**SCO3538 (Uncharacterized protein), Streptomyces coelicolor**

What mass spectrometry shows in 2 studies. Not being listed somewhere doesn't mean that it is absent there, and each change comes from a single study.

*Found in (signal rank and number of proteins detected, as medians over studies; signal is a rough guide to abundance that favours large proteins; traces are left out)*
- cultured cells [rank 1200 of 1900 (1 study)]

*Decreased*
- strain 2H1A vs wild type — Streptomyces coelicolor colonies grown on SFM agar — 1.8-fold (n=3)
- strain 2H1I vs wild type — Streptomyces coelicolor colonies grown on SFM agar — 3.2-fold (n=3)
- strain 8H1B vs wild type — Streptomyces coelicolor colonies grown on SFM agar — 4.2-fold (n=3)
- strain 9H1B vs wild type — Streptomyces coelicolor colonies grown on SFM agar — 3.7-fold (n=3)